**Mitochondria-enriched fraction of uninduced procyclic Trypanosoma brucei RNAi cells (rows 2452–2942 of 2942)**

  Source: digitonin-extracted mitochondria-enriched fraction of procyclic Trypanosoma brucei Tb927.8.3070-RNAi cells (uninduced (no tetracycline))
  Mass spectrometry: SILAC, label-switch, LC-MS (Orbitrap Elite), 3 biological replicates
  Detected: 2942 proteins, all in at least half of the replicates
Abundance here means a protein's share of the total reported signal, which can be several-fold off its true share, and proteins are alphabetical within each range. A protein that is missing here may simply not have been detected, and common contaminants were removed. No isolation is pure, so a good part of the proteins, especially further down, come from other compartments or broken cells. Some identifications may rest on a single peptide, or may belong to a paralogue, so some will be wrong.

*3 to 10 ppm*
  Metacaspase-2 (MCA2)
  variant surface glycoprotein (VSG, pseudogene), putative,chrIX additional, unordered contigs (Tb09.v4.0074)
  REH2 DRSM domain-containing protein (Tb11.0320)
  epsin, putative,chrXI additional, unordered contigs (Tb11.0890)
  hypothetical protein, conserved (Tb11.v5.0189)
  hypothetical protein, conserved (Tb11.v5.0320)
  hypothetical protein, conserved (Tb11.v5.0365)
  hypothetical protein, conserved (Tb11.v5.0366)
  hypothetical protein, conserved (Tb11.v5.0586)
  transporter, putative (Tb11.v5.0679)
  hypothetical protein, conserved (Tb11.v5.0687)
  hypothetical protein, conserved (Tb11.v5.0719)
  hypothetical protein, conserved (Tb11.v5.0900)
  hypothetical protein, conserved (Tb11.v5.0999)
  Uncharacterized protein (TB927.1.1210)
  rRNA biogenesis protein, putative (Tb927.1.1370)
  ARM-like helical domain-containing protein (TB927.1.1670)
  retrotransposon hot spot protein (RHS, pseudogene), putative (Tb927.1.190)
  coatomer beta subunit (beta-coP) (Tb927.1.2570)
  Uncharacterized protein (TB927.1.3070)
  leucine-rich repeat protein (LRRP), putative (TB927.1.4180)
  Uncharacterized protein (TB927.1.4340)
  retrotransposon hot spot protein (RHS, pseudogene), putative (Tb927.1.450)
  leucine-rich repeat protein (LRRP), putative (TB927.1.5030)
  hypothetical protein, conserved (Tb927.10.10630)
  hypothetical protein, conserved (Tb927.10.10840)
  hypothetical protein, conserved (Tb927.10.11190)
  hypothetical protein, conserved (Tb927.10.11260)
  dynein arm light chain, axonemal, putative (Tb927.10.1130)
  hypothetical protein, conserved (Tb927.10.11420)
  hypothetical protein, conserved (Tb927.10.1160)
  33 kDa inner dynein arm light chain, axonemal, putative,dynein light chain, putative (Tb927.10.11800)
  hypothetical protein, conserved (Tb927.10.11890)
  katanin, putative (Tb927.10.1210)
  hypothetical protein, conserved (Tb927.10.12390)
  hypothetical protein, conserved (Tb927.10.12590)
  hypothetical protein, conserved (Tb927.10.13280)
  hypothetical protein, conserved (Tb927.10.1340)
  hypothetical protein, conserved (Tb927.10.13770)
  hypothetical protein, conserved (Tb927.10.13810)
  hypothetical protein, conserved (Tb927.10.1430)
  hypothetical protein, conserved (Tb927.10.14520)
  hypothetical protein, conserved (Tb927.10.14590)
  syntaxin, putative (Tb927.10.14690)
  intraflagellar transport protein IFT52, putative (IFT52) (Tb927.10.14980)
  hypothetical protein, conserved (Tb927.10.15170)
  hypothetical protein, conserved (Tb927.10.15190)
  small GTPase, putative,Ras-related protein, putative (RAB21) (Tb927.10.1520)
  kinesin, putative (Tb927.10.15390)
  hypothetical protein, conserved (Tb927.10.15700)
  hypothetical protein, conserved (Tb927.10.1610)
  nucleotide binding protein, putative (NBP 1) (Tb927.10.1690)
  hypothetical protein, conserved (Tb927.10.1810)
  hypothetical protein, conserved (Tb927.10.1820)
  hypothetical protein, conserved (Tb927.10.1970)
  hypothetical protein, conserved (Tb927.10.2300)
  intraflagellar transport protein IFT81, putative (Tb927.10.2640)
  hypothetical protein, conserved (Tb927.10.2670)
  hypothetical protein, conserved (Tb927.10.2680)
  predicted WD40 repeat protein (Tb927.10.2700)
  hypothetical protein, conserved (Tb927.10.3160)
  hypothetical protein, conserved (Tb927.10.3270)
  hypothetical protein, conserved (Tb927.10.3330)
  protein kinase, putative (Tb927.10.3340)
  hypothetical protein, conserved (Tb927.10.3350)
  protease regulatory ATPase subunit 4 (RPT4) (Tb927.10.3520)
  hypothetical protein, conserved (Tb927.10.3580)
  hypothetical protein, conserved (Tb927.10.3740)
  hypothetical protein, conserved (Tb927.10.3810)
  hypothetical protein, conserved (Tb927.10.3920)
  hypothetical protein, conserved (Tb927.10.450)
  predicted SET domain protein (Tb927.10.4600)
  proteasome beta 2 subunit, putative,20S proteasome subunit (Tb927.10.4710)
  mitochondrial carrier protein (MCP4) (Tb927.10.4910)
  hypothetical protein, conserved (Tb927.10.5260)
  RNA editing endoribonuclease (KREN2) (Tb927.10.5440)
  hypothetical protein, conserved (Tb927.10.5630)
  tRNA pseudouridine synthase A, putative (Tb927.10.6090)
  Tb927.10.650
  hypothetical protein, conserved (Tb927.10.710)
  hypothetical protein, conserved (Tb927.10.7120)
  Tb927.10.7440
  hypothetical protein, conserved (Tb927.10.7480)
  chromatin binding protein, putative (Tb927.10.7510)
  hypothetical protein, conserved (Tb927.10.7580)
  hypothetical protein, conserved (Tb927.10.7590)
  replication factor C, subunit 5, putative,ATPase, putative (Tb927.10.7990)
  hypothetical protein, conserved (Tb927.10.8010)
  ATPase, putative (Tb927.10.8070)
  hypothetical protein, conserved (Tb927.10.8090)
  hypothetical protein, conserved (Tb927.10.850)
  hypothetical protein, conserved (Tb927.10.8820)
  hypothetical protein, conserved (Tb927.10.9070)
  hypothetical protein, conserved (Tb927.10.9640)
  60S ribosomal protein L22 (Tb927.10.9800)
  amino acid transporter, putative (Tb927.10.9850)
  60S ribosomal protein L29, putative (Tb927.11.10030)
  60S ribosomal protein L22, putative (Tb927.11.10160)
  hypothetical protein, conserved (Tb927.11.1030)
  hypothetical protein, conserved (Tb927.11.10380)
  hypothetical protein, conserved (Tb927.11.10400)
  hypothetical protein, conserved (Tb927.11.10600)
  hypothetical protein, conserved (Tb927.11.10700)
  protein kinase ck2 regulatory subunit, putative,casein kinase II beta chain, putative (Tb927.11.10820)
  hypothetical protein, conserved (Tb927.11.10950)
  hypothetical protein, conserved (Tb927.11.11310)
  guanine-nucleotide-exchange-factor,translation initiation factor eIF-2B subunit (Tb927.11.11570)
  hypothetical protein, conserved (Tb927.11.12590)
  prefoldin subunit 2, putative (Tb927.11.12680)
  DEAD-box helicase, putative (Tb927.11.12930)
  hypothetical protein, conserved (Tb927.11.13450)
  hypothetical protein, conserved (Tb927.11.13460)
  calcium uniporter protein, mitochondrial (Tb927.11.1350)
  hypothetical protein, conserved (Tb927.11.13700)
  hypothetical protein, conserved (Tb927.11.1420)
  hypothetical protein, conserved (Tb927.11.14230)
  proteasome regulatory non-ATP-ase subunit (Tb927.11.14430)
  cleavage and polyadenylation specificity factor-like protein, putative (Tb927.11.14560)
  small GTPase (X3) (Tb927.11.15030)
  hypothetical protein, conserved (Tb927.11.15140)
  hypothetical protein, conserved (Tb927.11.15270)
  hypothetical protein, conserved (Tb927.11.15440)
  hypothetical protein, conserved (Tb927.11.15500)
  C-14 sterol reductase, putative (Tb927.11.15530)
  hypothetical protein, conserved (Tb927.11.15590)
  proteasome regulatory non-ATP-ase subunit 7 (RPN7) (Tb927.11.16030)
  hypothetical protein, conserved (Tb927.11.16250)
  kinetoplast DNA-associated protein, putative (Tb927.11.16400)
  18 kDa ER-associated protein (ERAP18) (Tb927.11.16430)
  hypothetical protein, conserved (Tb927.11.16490)
  hypothetical protein, conserved (Tb927.11.16610)
  hypothetical protein, conserved (Tb927.11.16700)
  dynein light intermediate chain D1bLIC, putative (Tb927.11.16810)
  variant surface glycoprotein (VSG, pseudogene), putative (Tb927.11.19190)
  DNA-directed RNA polymerase II, putative (RPB11) (Tb927.11.2200)
  eukaryotic translation initiation factor 4e, putative (eIF4E) (Tb927.11.2260)
  Unc104-like kinesin, putative (Tb927.11.2490)
  predicted WD40 repeat protein (PIFTF6) (Tb927.11.260)
  hypothetical protein, conserved (Tb927.11.2720)
  hypothetical protein, conserved (Tb927.11.3010)
  hypothetical protein, conserved (Tb927.11.3070)
  ubiquitin-conjugating enzyme, putative,ubiquitin-conjugating enzyme-like protein, putative (Tb927.11.3310)
  hypothetical protein, conserved (Tb927.11.3640)
  hypothetical protein, conserved (Tb927.11.380)
  hypothetical protein, conserved (Tb927.11.3910)
  hypothetical protein, conserved (Tb927.11.4000)
  hypothetical protein, conserved (Tb927.11.4350)
  hypothetical protein, conserved (Tb927.11.4420)
  hypothetical protein, conserved (Tb927.11.450)
  hypothetical protein, conserved (Tb927.11.4550)
  hypothetical protein, conserved (Tb927.11.4840)
  ATP-dependent DEAD/H RNA helicase, putative,ATP- dependent RNA helicase, putative (Tb927.11.4980)
  leucine-rich repeat protein (LRRP), putative (Tb927.11.5040)
  hypothetical protein, conserved (Tb927.11.5110)
  signal recognition particle 54 kDa (SRP54) (Tb927.11.5400)
  hypothetical protein, conserved (Tb927.11.5640)
  hypothetical protein, conserved (Tb927.11.5890)
  MRB1-associated protein (Tb927.11.6320)
  predicted WD40 repeat protein (Tb927.11.6790)
  cell cycle sequence binding phosphoprotein (RBP45), putative (Tb927.11.7140)
  palmitoyl acyltransferase 9, putative (Tb927.11.7360)
  hypothetical protein, conserved (Tb927.11.7430)
  hypothetical protein, conserved (Tb927.11.7500)
  hypothetical protein, conserved (Tb927.11.800)
  hypothetical protein, conserved (Tb927.11.8110)
  protein kinase, putative (Tb927.11.8150)
  class I transcription factor A, subunit 4 (CITFA-4) (Tb927.11.8310)
  hypothetical protein, conserved (Tb927.11.8430)
  hypothetical protein, conserved (Tb927.11.9050)
  hypothetical protein, conserved (Tb927.11.9290)
  replication factor C, subunit 4, putative (Tb927.11.9550)
  conserved protein (Tb927.11.9780)
  hypothetical protein, conserved (Tb927.11.9910)
  hypothetical protein, conserved (Tb927.11.9940)
  hypothetical protein, conserved (Tb927.2.1850)
  E2-like ubiquitin-conjugation enzyme (ATG3) (Tb927.2.1890)
  hypothetical protein, conserved (Tb927.2.2410)
  hypothetical protein, conserved (Tb927.2.2950)
  transcription elongation factor s-II, putative (TFIIS2-2) (Tb927.2.3480)
  GTP binding protein, putative (Tb927.2.5060)
  vesicle-associated membrane protein, putative,synaptobrevin, putative (Tb927.2.5120)
  hypothetical protein, conserved (Tb927.2.5810)
  hypothetical protein, conserved (Tb927.2.5820)
  beta prime COP protein (Tb927.2.6050)
  retrotransposon hot spot protein (RHS, pseudogene), putative,retrotransposon hot spot protein 1 (RHS1), interrupted (Tb927.2.820)
  retrotransposon hot spot protein (RHS, pseudogene), putative,retrotransposon hot spot protein 1 (RHS1), interrupted (Tb927.2.830)
  flagellar transport protein, putative (PIFTA1) (Tb927.3.1110)
  hypothetical protein, conserved (Tb927.3.1140)
  hypothetical protein, conserved (Tb927.3.1740)
  hypothetical protein, conserved (Tb927.3.2070)
  TFIIF-stimulated CTD phosphatase, putative (Tb927.3.2110)
  hypothetical protein, conserved (Tb927.3.2120)
  hypothetical protein, conserved (Tb927.3.2220)
  hypothetical protein, conserved (Tb927.3.3150)
  hypothetical protein, conserved (Tb927.3.3170)
  serine/threonine-protein kinase, putative,protein kinase, putative (Tb927.3.3190)
  RNA polymerase-associated protein CTR9, putative (Tb927.3.3220)
  hypothetical protein, conserved (Tb927.3.4210)
  hypothetical protein, conserved (Tb927.3.4580)
  hypothetical protein, conserved (Tb927.3.4880)
  hypothetical protein, conserved (Tb927.3.5070)
  paraflagellar rod protein (Tb927.3.5310)
  hypothetical protein, conserved (Tb927.3.5320)
  hypothetical protein, conserved (Tb927.3.5590)
  ZFP family member, putative (ZC3H5) (Tb927.3.740)
  ZFP family member, putative (ZC3H6) (Tb927.3.790)
  gamma-tubulin,tubulin gamma chain (Tb927.3.910)
  peroxisome biogenesis factor 1, putative (Tb927.4.1250)
  hypothetical protein, conserved (Tb927.4.1420)
  unspecified product (Tb927.4.1590.1)
  hypothetical protein, conserved (Tb927.4.1810)
  Tb927.4.2140
  hypothetical protein, conserved (Tb927.4.2430)
  hypothetical protein, conserved (Tb927.4.2650)
  hypothetical protein, conserved (Tb927.4.2830)
  hypothetical protein, conserved (Tb927.4.2990)
  ubiquitin carboxyl-terminal hydrolase, putative,cysteine peptidase, Clan CA, family C19, putative (Tb927.4.3790)
  hypothetical protein, conserved (Tb927.4.4570)
  hypothetical protein, conserved (Tb927.4.4640)
  hypothetical protein, conserved (Tb927.4.4940)
  hypothetical protein, conserved (Tb927.4.830)
  hypothetical protein, conserved (Tb927.4.970)
  exosome component CSL4,Csl4p homologue (CSL4) (Tb927.5.1200)
  CCCH zinc-finger protein (ZC3H13) (Tb927.5.1580)
  hypothetical protein, conserved (Tb927.5.1940)
  ATP-dependent RNA helicase, putative (Tb927.5.2290)
  hypothetical protein, conserved (Tb927.5.2420)
  membrane transporter protein, putative (Tb927.5.2430)
  hypothetical protein, conserved (Tb927.5.2550)
  UDP-Gal or UDP-GlcNAc-dependent glycosyltransferase, putative (Tb927.5.2760)
  phosphoribosylpyrophosphate synthetase, putative (PRS) (Tb927.5.2960)
  hypothetical protein, conserved (Tb927.5.3230)
  hypothetical protein, conserved (Tb927.5.3840)
  hypothetical protein, conserved (Tb927.5.4090)
  hypothetical protein, conserved (Tb927.5.4360)
  Major vault protein (Tb927.5.4460)
  hypothetical protein, conserved (Tb927.5.500)
  hypothetical protein, conserved (Tb927.5.670)
  hypothetical protein, conserved (Tb927.5.770)
  glyoxalase II (glxII) (Tb927.6.1080)
  hypothetical protein, conserved (Tb927.6.1830)
  U3/U14 snoRNA-associated small subunit rRNA processing protein, putative (Tb927.6.1900)
  hypothetical protein, conserved (Tb927.6.2120)
  hypothetical protein, conserved (Tb927.6.2210)
  RGG protein (RGG1) (Tb927.6.2330)
  hypothetical protein, conserved (Tb927.6.2470)
  chaperone protein DNAj, putative (Tb927.6.2480)
  hypothetical protein, conserved (Tb927.6.3030)
  hypothetical protein, conserved (Tb927.6.3210)
  intraflagellar transport protein 20, putative (IFT20) (Tb927.6.3290)
  hypothetical protein, conserved (YCF45) (Tb927.6.3350)
  tRNA modification enzyme, putative (Tb927.6.3510)
  hypothetical protein, conserved (Tb927.6.3640)
  RNA-binding protein, putative (SGN1) (Tb927.6.3870)
  peptidase M20/M25/M40, putative (Tb927.6.400)
  ribosomal RNA assembly protein, putative (Tb927.6.4350)
  hypothetical protein, conserved (Tb927.6.4380)
  RNA-binding protein, putative (RBP17) (Tb927.6.4530)
  importin-alpha re-exporter protein, putative,cellular apoptosis susceptibility protein, putative (Tb927.6.4740)
  hypothetical protein, conserved (Tb927.6.4750)
  hypothetical protein, conserved (Tb927.6.4800)
  hypothetical protein, conserved (Tb927.6.620)
  hypothetical protein, conserved (Tb927.6.630)
  receptor-type adenylate cyclase GRESAG 4, putative (Tb927.6.790)
  Tb927.7.1070
  spliced leader RNA PSE-promoter transcription factor, putative (PPB1) (Tb927.7.1370)
  HIRA-interacting protein 5, putative (HIRIP5) (Tb927.7.1720)
  hypothetical protein, conserved (Tb927.7.2220)
  hypothetical protein, conserved (Tb927.7.2230)
  proteasome regulatory ATPase subunit 5 (RPT5) (Tb927.7.2550)
  hypothetical protein, conserved (Tb927.7.2960)
  Mu-adaptin 1, putative,adaptor complex AP-1 medium subunit, putative (Tb927.7.3180)
  hypothetical protein, conserved (Tb927.7.3290)
  hypothetical protein, conserved (Tb927.7.3310)
  hypothetical protein, conserved (Tb927.7.3340)
  I/6 autoantigen (Tb927.7.3450)
  hypothetical protein, conserved (Tb927.7.3530)
  hypothetical protein, conserved (Tb927.7.3710)
  phosphatidylserine synthase, putative (Tb927.7.3760)
  protein kinase, putative (Tb927.7.3880)
  hypothetical protein, conserved (Tb927.7.3920)
  mitochondrial DNA polymerase I protein C (TbPOL1C) (Tb927.7.3990)
  protein phosphatase 2C, putative (Tb927.7.4020)
  hypothetical protein, conserved (Tb927.7.4050)
  hypothetical protein, conserved (Tb927.7.4890)
  hypothetical protein, conserved (Tb927.7.510)
  hypothetical protein, conserved (Tb927.7.5210)
  hypothetical protein, conserved (Tb927.7.5310)
  hypothetical protein, conserved (Tb927.7.5710)
  chaperone protein DNAj, putative (Tb927.7.6200)
  ubiquitin-conjugating enzyme, putative,non-canonical ubiquiting-conjugating enzyme 1, putative (Tb927.7.6960)
  hypothetical protein, conserved (Tb927.7.700)
  leucine-rich repeat protein (LRRP), putative (Tb927.7.7240)
  hypothetical protein, conserved (Tb927.7.7250)
  hypothetical protein, conserved (Tb927.7.7400)
  receptor-type adenylate cyclase GRESAG 4, putative (Tb927.7.7470)
  chaperone protein DNAj, putative (Tb927.8.1010)
  malonyl-CoA decarboxylase, mitochondrial precursor, putative (Tb927.8.1060)
  MSP-B, putative (Tb927.8.1630)
  endosomal integral membrane protein, putative (Tb927.8.1940)
  hypothetical protein, conserved (Tb927.8.1950)
  hypothetical protein, conserved (Tb927.8.2080)
  vacuolar ATP synthase 16 kDa proteolipid subunit, putative (Tb927.8.2100)
  hypothetical protein, conserved (Tb927.8.2180)
  ABC transporter, putative (Tb927.8.2380)
  hypothetical protein, conserved (Tb927.8.2530)
  coronin, putative (CRN12) (Tb927.8.3100)
  mitochondrial carrier protein (MCP18) (Tb927.8.3330)
  palmitoyl acyltransferase 12, putative (Tb927.8.3400)
  hypothetical protein, conserved (Tb927.8.3450)
  hypothetical protein, conserved (Tb927.8.3590)
  hypothetical protein, conserved (Tb927.8.4240)
  hypothetical protein, conserved (Tb927.8.4370)
  RNA-binding protein, putative (RBP11) (Tb927.8.4450)
  expression site-associated gene (ESAG, pseudogene), putative,expression site-associated gene 3 (ESAG3), degenerate (Tb927.8.450)
  eukaryotic translation initation factor 4 gamma, putative (Tb927.8.4500)
  small GTP-binding protein Rab18 (TbRAB18) (Tb927.8.4770)
  hypothetical protein, conserved (Tb927.8.4920)
  hypothetical protein, conserved (Tb927.8.5300)
  amino acid permease, putative (AAT6) (Tb927.8.5450)
  transporter, putative (Tb927.8.5570)
  hypothetical protein, conserved (Tb927.8.5680)
  recombination initiation protein NBS1, putative (Tb927.8.5710)
  eukaryotic translation initiation factor 1A, putative (Tb927.8.5880)
  hypothetical protein, conserved (Tb927.8.5900)
  hypothetical protein, conserved (Tb927.8.5940)
  cullin, putative (Tb927.8.5970)
  hypothetical protein, conserved (Tb927.8.610)
  hypothetical protein, conserved (Tb927.8.6250)
  hypothetical protein, conserved (Tb927.8.6270)
  hypothetical protein, conserved (Tb927.8.640)
  inhibitor of cysteine peptidase (ICP) (Tb927.8.6450)
  hypothetical protein, conserved (Tb927.8.6600)
  hypothetical protein, conserved (Tb927.8.6620)
  Uncharacterized protein Tb927.8.680, mitochondrial (Tb927.8.680)
  dynein light chain 2B, cytoplasmic, putative,predicted dynein modulator,roadblock/LC7 family member (Tb927.8.6950)
  acetyl-CoA carboxylase (Tb927.8.7100)
  hypothetical protein, conserved (Tb927.8.7790)
  amino acid transporter, putative (Tb927.8.8230)
  hypothetical protein, conserved (Tb927.9.10350)
  4E-interacting protein, putative (Tb927.9.11050)
  hypothetical protein, conserved (Tb927.9.11140)
  hypothetical protein, conserved (Tb927.9.11840)
  structural maintenance of chromosome 1, putative (SMC1) (Tb927.9.11850)
  leucine-rich repeat protein (LRRP), putative (Tb927.9.12170)
  replication factor C, subunit 3, putative (Tb927.9.12300)
  hypothetical protein, conserved (Tb927.9.12480)
  hypothetical protein, conserved (Tb927.9.12830)
  hypothetical protein, conserved (Tb927.9.12850)
  RNA polymerase-associated protein LEO1, putative (Tb927.9.12900)
  hypothetical protein, conserved (Tb927.9.12980)
  hypothetical protein, conserved (Tb927.9.13010)
  hypothetical protein, conserved (Tb927.9.13460)
  hypothetical protein, conserved (Tb927.9.13780)
  hypothetical protein, conserved (Tb927.9.1440)
  trypanin-related protein, putative (Tb927.9.15050)
  hypothetical protein, conserved (Tb927.9.1590)
  hypothetical protein, conserved (Tb927.9.1600)
  hypothetical protein, conserved (Tb927.9.1650)
  peroxisomal membrane protein 4, putative (Tb927.9.1720)
  hypothetical protein, conserved (Tb927.9.1980)
  hypothetical protein, conserved (Tb927.9.2120)
  hypothetical protein, conserved (Tb927.9.2290)
  hypothetical protein, conserved (Tb927.9.2600)
  hypothetical protein, conserved (Tb927.9.2760)
  cyclophilin type peptidyl-prolyl cis-trans isomerase, putative (Tb927.9.3440)
  zinc finger protein family member, putative (ZC3H27) (Tb927.9.3460)
  hypothetical protein, conserved (Tb927.9.3540)
  hypothetical protein, conserved (Tb927.9.3580)
  eukaryotic translation initation factor 4 gamma, putative (Tb927.9.5460)
  DNA topoisomerase type IB small subunit (Tb927.9.6940)
  hypothetical protein, conserved (Tb927.9.7000)
  hypothetical protein, conserved (Tb927.9.7080)
  adenosine monophosphate deaminase, putative,AMP deaminase, putative (Tb927.9.7180)
  mitochondrial exoribonuclease DSS-1 (Tb927.9.7210)
  hypothetical protein, conserved (Tb927.9.7260)
  hypothetical protein, conserved (Tb927.9.8180)
  hypothetical protein, conserved (Tb927.9.9310)
  inositol phosphorylceramide synthase (SLS1) (Tb927.9.9410)
  hypothetical protein, conserved (Tb927.9.9430)
  zinc finger protein family member, putative (ZC3H28) (Tb927.9.9450)
  AMP deaminase, putative (Tb927.9.9740)
  peptidyl-prolyl cis-trans isomerase (cyclophilin- 40), putative,cyclophilin-40, putative (Tb927.9.9780)
  RNA-binding protein ZC3H20 (ZC3H20)
  RNA-binding protein ZCH321 (ZCH321)

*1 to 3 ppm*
  Intraflagellar transport protein 56 homolog (PIFTC3)
  C2 domain-containing protein (Tb11.01.2730)
  Uncharacterized protein (Tb927.1.1310)
  calpain-like protein fragment, putative (TB927.1.2160)
  Uncharacterized protein (Tb927.1.3450)
  Cdc23 domain-containing protein (TB927.1.3910)
  Midasin (TB927.1.880)
  hypothetical protein, conserved (Tb927.10.10310)
  hypothetical protein, conserved (Tb927.10.11660)
  cAMP phosphodiesterase A, putative (PDEA) (Tb927.10.13000)
  hypothetical protein, conserved (Tb927.10.13820)
  hypothetical protein, conserved (Tb927.10.14020)
  hypothetical protein, conserved (Tb927.10.15310)
  hypothetical protein, conserved (Tb927.10.2030)
  hypothetical protein, conserved (Tb927.10.3820)
  hypothetical protein, conserved (Tb927.10.4060)
  predicted SAP domain protein (Tb927.10.4440)
  hypothetical protein, conserved (Tb927.10.5130)
  amino acid tansporter, putative (Tb927.10.5780)
  hypothetical protein, conserved (Tb927.10.5900)
  hypothetical protein, conserved (Tb927.10.6110)
  ring finger containing protein (Tb927.10.6380)
  hypothetical protein, conserved (Tb927.10.7750)
  hypothetical protein, conserved (Tb927.10.9200)
  adiponectin receptor protein 1 (Tb927.10.9300)
  hypothetical protein, conserved (Tb927.11.10850)
  splicing factor 3B subunit 1, putative (Tb927.11.11850)
  protein kinase, putative (Tb927.11.12410)
  hypothetical protein, conserved (Tb927.11.13680)
  class I transcription factor A, subunit 1 (CITFA-1) (Tb927.11.1390)
  hypothetical protein, conserved (Tb927.11.15800)
  hypothetical protein, conserved (Tb927.11.16470)
  intraflagellar transport protein IFT88 (IFT88) (Tb927.11.1740)
  diacylglycerol acyltransferase, putative (Tb927.11.2210)
  hypothetical protein, conserved (Tb927.11.2590)
  RNA-binding protein, putative (RBP34) (Tb927.11.3340)
  hypothetical protein, conserved (Tb927.11.4030)
  hypothetical protein, conserved (Tb927.11.4140)
  hypothetical protein, conserved (Tb927.11.480)
  6-phosphogluconolactonase (6PGL) (Tb927.11.6330)
  hypothetical protein, conserved (Tb927.11.6610)
  hypothetical protein, conserved (Tb927.11.6840)
  RNA polymerase B subunit RPB8, putative (RPB8) (Tb927.11.7930)
  hypothetical protein, conserved (Tb927.11.9040)
  nucleic acid binding protein, putative (Tb927.11.9510)
  unspecified product (Tb927.11.9580.1)
  hypothetical protein, conserved (Tb927.11.9760)
  hypothetical protein, conserved (Tb927.2.2220)
  hypothetical protein, conserved (Tb927.2.4000)
  retrotransposon hot spot protein 4 (RHS4), putative (Tb927.2.560)
  hypothetical protein, conserved (Tb927.2.5890)
  hypothetical protein, conserved (Tb927.3.1190)
  hypothetical protein, conserved (Tb927.3.1300)
  RNA-binding protein, putative (DRBD11) (Tb927.3.3940)
  hypothetical protein, conserved (Tb927.4.4720)
  calreticulin, putative (Tb927.4.5010)
  hypothetical protein, conserved (Tb927.4.5120)
  hypothetical protein, conserved (Tb927.4.540)
  hypothetical protein, conserved (Tb927.4.620)
  hypothetical protein, conserved (Tb927.4.640)
  protein phosphatase 2C, putative (Tb927.5.1660)
  hypothetical protein, conserved (Tb927.5.1720)
  otubain, putative,otubain cysteine peptidase, Clan CA, family C65, putative (Tb927.5.2700)
  protein phosphatase 1, regulatory subunit, putative (Tb927.5.590)
  protein phosphatase 2C, putative (Tb927.6.1800)
  leucine-rich repeat protein (LRRP), putative (Tb927.6.1940)
  hypothetical protein, conserved (Tb927.6.3360)
  hypothetical protein, conserved (Tb927.6.3520)
  pre-mRNA cleavage complex II Clp1-like, conserved (Tb927.6.3690)
  DNA ligase I, putative (Tb927.6.4780)
  serine/arginine-rich protein specific kinase SRPK, putative,protein kinase, putative (Tb927.6.4970)
  hypothetical protein, conserved (Tb927.7.1670)
  eukaryotic peptide chain release factor subunit 1, putative (Tb927.7.1710)
  hypothetical protein, conserved (Tb927.7.2690)
  hypothetical protein, conserved (Tb927.7.3130)
  Cytoplasmic dynein 1 heavy chain (DYNC1H1), putative (Tb927.7.3160)
  hypothetical protein, conserved (Tb927.7.3610)
  glutathione synthetase, putative (Tb927.7.4000)
  hypothetical protein, conserved (Tb927.7.4330)
  hypothetical protein, conserved (Tb927.7.6950)
  hypothetical protein (Tb927.7.7100)
  hypothetical protein, conserved (Tb927.7.850)
  hypothetical protein, conserved (Tb927.8.2680)
  hypothetical protein, conserved (Tb927.8.2750)
  5-3 exonuclease XRNC, putative,exoribonuclease 2, putative (XRNC) (Tb927.8.2810)
  hypothetical protein, conserved (Tb927.8.2820)
  fatty acid desaturase, putative (Tb927.8.6000)
  hypothetical protein, conserved (Tb927.8.6020)
  hypothetical protein, conserved (Tb927.8.6980)
  amino acid transporter, putative (Tb927.9.10340)
  6-phosphogluconate dehydrogenase, decarboxylating (gnD) (Tb927.9.12110)
  transport protein particle (TRAPP) subunit, putative (Tb927.9.12150)
  low molecular weight protein tyrosine phosphatase, putative (Tb927.9.3470)
  hypothetical protein, conserved (Tb927.9.3550)
  hypothetical protein, conserved (Tb927.9.4080)

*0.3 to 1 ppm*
  Uncharacterized protein (Tb11.0330)
  GTPase activating protein of Rab-like GTPase, putative (TB927.1.3220)
  hypothetical protein, conserved (Tb927.10.14130)
  vacuolar protein sorting-associated protein 35, putative (Tb927.10.2270)
  hypothetical protein, conserved (Tb927.11.10210)
  class I transcription factor A, subunit 3 (CITFA-3) (Tb927.11.1410)
  hypothetical protein, conserved (Tb927.4.4660)
  hypothetical protein, conserved (Tb927.8.5490)

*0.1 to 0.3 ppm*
  hypothetical protein, conserved (Tb11.v5.0739)
  hypothetical protein, conserved (Tb11.v5.0902)
  RNA-binding protein, putative (RBP22) (Tb927.5.1080)